## Streptomyces coelicolor SCO5651 Rossmann fold nucleotide-binding protein

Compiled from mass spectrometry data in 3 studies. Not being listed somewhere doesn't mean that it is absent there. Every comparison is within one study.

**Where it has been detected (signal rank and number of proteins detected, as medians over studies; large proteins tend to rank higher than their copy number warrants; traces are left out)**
  cultured cells [no. 810 of 1800 (2 studies, 530 to 1100)]

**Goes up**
  strain 2H1I vs wild type — Streptomyces coelicolor colonies grown on SFM agar — 2.1-fold (n=3)
  strain 9H1A vs wild type — Streptomyces coelicolor colonies grown on SFM agar — 3.2-fold (n=3)